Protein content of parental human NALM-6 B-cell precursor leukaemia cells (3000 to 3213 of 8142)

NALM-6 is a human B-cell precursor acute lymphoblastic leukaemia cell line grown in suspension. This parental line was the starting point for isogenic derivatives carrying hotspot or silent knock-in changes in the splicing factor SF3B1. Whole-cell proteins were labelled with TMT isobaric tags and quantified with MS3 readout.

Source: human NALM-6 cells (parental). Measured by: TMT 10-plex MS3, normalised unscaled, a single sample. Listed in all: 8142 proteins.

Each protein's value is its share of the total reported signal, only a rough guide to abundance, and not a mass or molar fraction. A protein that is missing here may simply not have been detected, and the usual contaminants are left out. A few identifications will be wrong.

GLRX (Glutaredoxin-1): 86 ppm; PKN3 (Serine/threonine-protein kinase N3): 86 ppm; H1F0 (H1 histone family member 0): 86 ppm; NDUFS4 (NADH dehydrogenase [ubiquinone] iron-sulfur protein 4, mitochondrial): 86 ppm; NOP53 (Ribosome biogenesis protein NOP53): 86 ppm; CYP51A1 (Lanosterol 14-alpha demethylase): 86 ppm; HMGCL (Hydroxymethylglutaryl-CoA lyase, mitochondrial): 86 ppm; RBM33 (RNA-binding protein 33): 86 ppm; ABHD14B (Putative protein-lysine deacylase ABHD14B): 86 ppm; ADD3 (Gamma-adducin): 85 ppm; TOMM22 (Mitochondrial import receptor subunit TOM22 homolog): 85 ppm; PGM2L1 (Glucose 1,6-bisphosphate synthase): 85 ppm; NSA2 (Ribosome biogenesis protein NSA2 homolog): 85 ppm; CYC1 (Cytochrome c1, heme protein, mitochondrial): 85 ppm; PRPF18 (Pre-mRNA-splicing factor 18): 85 ppm; PRPF38B (Pre-mRNA-splicing factor 38B): 85 ppm; NDUFS8 (NADH dehydrogenase [ubiquinone] iron-sulfur protein 8, mitochondrial): 85 ppm; UQCC2 (Ubiquinol-cytochrome c reductase complex assembly factor 2): 85 ppm; DCUN1D5 (DCN1-like protein 5): 85 ppm; CCDC43 (Coiled-coil domain-containing protein 43): 85 ppm; GGA2 (ADP-ribosylation factor-binding protein GGA2): 85 ppm; ATG7 (Ubiquitin-like modifier-activating enzyme ATG7): 85 ppm; PSMG2 (Proteasome assembly chaperone 2): 85 ppm; GOLPH3L (Golgi phosphoprotein 3-like): 85 ppm; NDUFAF7 (Protein arginine methyltransferase NDUFAF7, mitochondrial): 85 ppm; CCDC88C (Protein Daple): 85 ppm; QTRT2 (Queuine tRNA-ribosyltransferase accessory subunit 2): 85 ppm; MED4 (Mediator of RNA polymerase II transcription subunit 4): 85 ppm; MRPL45 (Large ribosomal subunit protein mL45): 85 ppm; CCNT1 (Cyclin-T1): 85 ppm.
UBE2V2 (Ubiquitin-conjugating enzyme E2 variant 2): 85 ppm; TRIP6 (Thyroid receptor-interacting protein 6): 85 ppm; SRSF10 (Serine/arginine-rich splicing factor 10): 85 ppm; CHMP5 (Charged multivesicular body protein 5): 85 ppm; RNPS1 (RNA-binding protein with serine-rich domain 1): 85 ppm; KIAA1211: 84 ppm; EML3 (Echinoderm microtubule-associated protein-like 3): 84 ppm; PHF5A (PHD finger-like domain-containing protein 5A): 84 ppm; RCL1 (RNA 3'-terminal phosphate cyclase-like protein): 84 ppm; ATR (Serine/threonine-protein kinase ATR): 84 ppm; RIDA (2-iminobutanoate/2-iminopropanoate deaminase): 84 ppm; PUS7L (Pseudouridylate synthase PUS7L): 84 ppm; EXOC3 (Exocyst complex component 3): 84 ppm; PSMB9 (Proteasome subunit beta type-9): 84 ppm; DCP2 (m7GpppN-mRNA hydrolase): 84 ppm; HAUS3 (HAUS augmin-like complex subunit 3): 84 ppm; FAHD2A (Oxaloacetate tautomerase FAHD2A, mitochondrial): 84 ppm; STRN3 (Striatin-3): 84 ppm; CCP110 (Centriolar coiled-coil protein of 110 kDa): 84 ppm; CCDC91 (Coiled-coil domain-containing protein 91): 84 ppm; PTRH2 (Peptidyl-tRNA hydrolase 2, mitochondrial): 84 ppm; TRIM26 (Tripartite motif-containing protein 26): 84 ppm; NIPSNAP2 (Protein NipSnap homolog 2): 84 ppm; ATM (Serine-protein kinase ATM): 84 ppm; ATP5MF-PTCD1 (ATP5MF-PTCD1 readthrough): 84 ppm; VPS51 (Vacuolar protein sorting-associated protein 51 homolog): 84 ppm; ZNF687 (Zinc finger protein 687): 84 ppm; REL (Proto-oncogene c-Rel): 84 ppm; DHRS7 (Dehydrogenase/reductase SDR family member 7): 84 ppm; FAR1 (Fatty acyl-CoA reductase 1): 84 ppm.
KATNA1 (Katanin p60 ATPase-containing subunit A1): 84 ppm; CDK7 (Cyclin-dependent kinase 7): 84 ppm; GMEB1 (Glucocorticoid modulatory element-binding protein 1): 84 ppm; STX18 (Syntaxin-18): 84 ppm; ZGPAT (Zinc finger CCCH-type with G patch domain-containing protein): 84 ppm; WASF1 (Actin-binding protein WASF1): 84 ppm; TRIM56 (E3 ubiquitin-protein ligase TRIM56): 84 ppm; NFATC3 (Nuclear factor of activated T-cells, cytoplasmic 3): 84 ppm; RBPJ (Recombining binding protein suppressor of hairless): 84 ppm; GTF3C2 (General transcription factor 3C polypeptide 2): 84 ppm; NCOA2 (Nuclear receptor coactivator 2): 84 ppm; ZNF106 (Zinc finger protein 106): 84 ppm; TMX2 (Thioredoxin-related transmembrane protein 2): 84 ppm; SAP30BP (SAP30-binding protein): 84 ppm; BDH2 (Dehydrogenase/reductase SDR family member 6): 84 ppm; ELMSAN1 (ELM2 and Myb/SANT domain containing 1): 84 ppm; PAXIP1 (PAX-interacting protein 1): 84 ppm; EXOSC3 (Exosome complex component RRP40): 83 ppm; ARF4 (ADP-ribosylation factor 4): 83 ppm; DMXL1 (DmX-like protein 1): 83 ppm; TUBGCP4 (Gamma-tubulin complex component 4): 83 ppm; RP2 (Protein XRP2): 83 ppm; PELO (Protein pelota homolog): 83 ppm; MRPS34 (Small ribosomal subunit protein mS34): 83 ppm; IRAK4 (Interleukin-1 receptor-associated kinase 4): 83 ppm; UBR3 (E3 ubiquitin-protein ligase UBR3): 83 ppm; STRIP1 (Striatin-interacting protein 1): 83 ppm; ANO6 (Anoctamin-6): 83 ppm; PACS1 (Phosphofurin acidic cluster sorting protein 1): 83 ppm; PRKCI (Protein kinase C iota type): 83 ppm.
RMDN3 (Regulator of microtubule dynamics protein 3): 83 ppm; NKRF (NF-kappa-B-repressing factor): 83 ppm; PRR12 (Proline-rich protein 12): 83 ppm; NT5DC2 (5'-nucleotidase domain-containing protein 2): 83 ppm; TGFBRAP1 (Transforming growth factor-beta receptor-associated protein 1): 83 ppm; NGDN (Neuroguidin): 83 ppm; FAM136A (Protein FAM136A): 83 ppm; SRSF5 (Serine/arginine-rich splicing factor 5): 83 ppm; GOPC (Golgi-associated PDZ and coiled-coil motif-containing protein): 83 ppm; MED27 (Mediator of RNA polymerase II transcription subunit 27): 83 ppm; ZNF618 (Zinc finger protein 618): 83 ppm; S100A13 (Protein S100-A13): 83 ppm; UBE2G1 (Ubiquitin-conjugating enzyme E2 G1): 83 ppm; SHPRH (E3 ubiquitin-protein ligase SHPRH): 83 ppm; BABAM1 (BRISC and BRCA1-A complex member 1): 83 ppm; PTPRE (Receptor-type tyrosine-protein phosphatase epsilon): 82 ppm; NES (Nestin): 82 ppm; MRPS28 (Small ribosomal subunit protein bS1m): 82 ppm; ACSL5 (Long-chain-fatty-acid--CoA ligase 5): 82 ppm; VPS39 (Vam6/Vps39-like protein): 82 ppm; NCKAP1 (Nck-associated protein 1): 82 ppm; UBAC1 (Ubiquitin-associated domain-containing protein 1): 82 ppm; PPP1R2 (Protein phosphatase inhibitor 2): 82 ppm; GALM (Galactose mutarotase): 82 ppm; BRK1 (Protein BRICK1): 82 ppm; UTP3 (Something about silencing protein 10): 82 ppm; GMIP (GEM-interacting protein): 82 ppm; ISY1-RAB43 (ISY1-RAB43 readthrough): 82 ppm; THOC6 (THO complex subunit 6): 82 ppm; TBL2 (Transducin beta-like protein 2): 82 ppm.
TOX4 (TOX high mobility group box family member 4): 82 ppm; MTMR6 (Phosphatidylinositol-3,5-bisphosphate 3-phosphatase MTMR6): 82 ppm; BLVRA (Biliverdin reductase A): 82 ppm; RAG1 (V(D)J recombination-activating protein 1): 82 ppm; NSD3 (Histone-lysine N-methyltransferase NSD3): 82 ppm; C8orf33 (UPF0488 protein C8orf33): 82 ppm; ORC5 (Origin recognition complex subunit 5): 82 ppm; CD81 (CD81 antigen): 82 ppm; FAM160B1 (family with sequence similarity 160 member B1): 82 ppm; UBASH3B (Ubiquitin-associated and SH3 domain-containing protein B): 82 ppm; RDH14 (Retinol dehydrogenase 14): 82 ppm; RALGAPB (Ral GTPase-activating protein subunit beta): 82 ppm; ATXN3 (Ataxin-3): 82 ppm; CHML (Rab proteins geranylgeranyltransferase component A 2): 81 ppm; NDUFB11 (NADH dehydrogenase [ubiquinone] 1 beta subcomplex subunit 11, mitochondrial): 81 ppm; PEX19 (Peroxisomal biogenesis factor 19): 81 ppm; TRAM1 (Translocating chain-associated membrane protein 1): 81 ppm; MSTO1 (Protein misato homolog 1): 81 ppm; TAB1 (TGF-beta-activated kinase 1 and MAP3K7-binding protein 1): 81 ppm; HSF1 (Heat shock factor protein 1): 81 ppm; DDX58 (DExD/H-box helicase 58): 81 ppm; DYNLRB1 (Dynein light chain roadblock-type 1): 81 ppm; CD2BP2 (CD2 antigen cytoplasmic tail-binding protein 2): 81 ppm; CHP1 (Calcineurin B homologous protein 1): 81 ppm; SPICE1 (Spindle and centriole-associated protein 1): 81 ppm; TNRC6B (Trinucleotide repeat-containing gene 6B protein): 81 ppm; ACBD5 (Acyl-CoA-binding domain-containing protein 5): 81 ppm; TLK1 (Serine/threonine-protein kinase tousled-like 1): 81 ppm; PPP2R5E (Serine/threonine-protein phosphatase 2A 56 kDa regulatory subunit epsilon isoform): 81 ppm; ESS2 (Splicing factor ESS-2 homolog): 81 ppm.
MTMR14 (Phosphatidylinositol-3,5-bisphosphate 3-phosphatase MTMR14): 81 ppm; ACTR10 (Actin-related protein 10): 81 ppm; CIAO1 (Probable cytosolic iron-sulfur protein assembly protein CIAO1): 81 ppm; UCK2 (Uridine-cytidine kinase 2): 81 ppm; HAUS8 (HAUS augmin-like complex subunit 8): 81 ppm; WDR89 (WD repeat-containing protein 89): 81 ppm; SSSCA1 (Sjogren syndrome/scleroderma autoantigen 1): 81 ppm; C11orf98 (Uncharacterized protein C11orf98): 81 ppm; RBM42 (RNA-binding protein 42): 81 ppm; HIST2H3PS2 (histone cluster 2 H3 pseudogene 2): 80 ppm; KPNA4 (Importin subunit alpha-3): 80 ppm; TXNDC17 (Thioredoxin domain-containing protein 17): 80 ppm; HPCAL1 (Hippocalcin-like protein 1): 80 ppm; PGRMC2 (Membrane-associated progesterone receptor component 2): 80 ppm; LIMD1 (LIM domain-containing protein 1): 80 ppm; MRPS23 (Small ribosomal subunit protein mS23): 80 ppm; NHP2 (H/ACA ribonucleoprotein complex subunit 2): 80 ppm; CLPTM1 (Putative lipid scramblase CLPTM1): 80 ppm; PLOD3 (Multifunctional procollagen lysine hydroxylase and glycosyltransferase LH3): 80 ppm; MAPK8 (Mitogen-activated protein kinase 8): 80 ppm; NDRG3 (Protein NDRG3): 80 ppm; FOXRED1 (FAD-dependent oxidoreductase domain-containing protein 1): 80 ppm; GSTK1 (Glutathione S-transferase kappa 1): 80 ppm; CAND2 (Cullin-associated NEDD8-dissociated protein 2): 80 ppm; IFIT3 (Interferon-induced protein with tetratricopeptide repeats 3): 80 ppm; VPS35L (VPS35 endosomal protein-sorting factor-like): 80 ppm; POLR2M (RNA polymerase II subunit M): 80 ppm; CTIF (CBP80/20-dependent translation initiation factor): 80 ppm; GNS (N-acetylglucosamine-6-sulfatase): 79 ppm; JMJD1C (Probable JmjC domain-containing histone demethylation protein 2C): 79 ppm.
LGALS1 (Galectin-1): 79 ppm; ABHD16A (Phosphatidylserine lipase ABHD16A): 79 ppm; MNAT1 (CDK-activating kinase assembly factor MAT1): 79 ppm; UQCRFS1 (Cytochrome b-c1 complex subunit Rieske, mitochondrial): 79 ppm; KDM2B (Lysine-specific demethylase 2B): 79 ppm; GLA (Alpha-galactosidase A): 79 ppm; THNSL1 (Threonine synthase-like 1): 79 ppm; GPX4 (Phospholipid hydroperoxide glutathione peroxidase GPX4): 79 ppm; ARHGAP19-SLIT1 (ARHGAP19-SLIT1 readthrough (NMD candidate)): 79 ppm; HLA-DRB1 (HLA class II histocompatibility antigen, DRB1 beta chain): 79 ppm; RINT1 (RAD50-interacting protein 1): 79 ppm; PLOD1 (Procollagen-lysine,2-oxoglutarate 5-dioxygenase 1): 79 ppm; ZC3HAV1L (Zinc finger CCCH-type antiviral protein 1-like): 79 ppm; PRPSAP2 (Phosphoribosyl pyrophosphate synthase-associated protein 2): 79 ppm; PHC2 (Polyhomeotic-like protein 2): 79 ppm; PURA (Transcriptional activator protein Pur-alpha): 79 ppm; NTMT1 (N-terminal Xaa-Pro-Lys N-methyltransferase 1): 79 ppm; DHTKD1 (2-oxoadipate dehydrogenase complex component E1): 79 ppm; DIS3L (DIS3-like exonuclease 1): 79 ppm; HAUS5 (HAUS augmin-like complex subunit 5): 79 ppm; SATB2 (DNA-binding protein SATB2): 79 ppm; MTX2 (Metaxin-2): 79 ppm; NUDT1 (Oxidized purine nucleoside triphosphate hydrolase): 79 ppm; MALT1 (Mucosa-associated lymphoid tissue lymphoma translocation protein 1): 79 ppm; ATG9A (Autophagy-related protein 9A): 79 ppm; ACTBL2 (Beta-actin-like protein 2): 79 ppm; GOLIM4 (Golgi integral membrane protein 4): 79 ppm; RABL3 (Rab-like protein 3): 79 ppm; ELP3 (Elongator complex protein 3): 79 ppm; NF2 (Merlin): 79 ppm.
N4BP1 (NEDD4-binding protein 1): 79 ppm; TFCP2 (Alpha-globin transcription factor CP2): 79 ppm; SLC44A2 (Choline transporter-like protein 2): 79 ppm; HS2ST1 (Heparan sulfate 2-O-sulfotransferase 1): 78 ppm.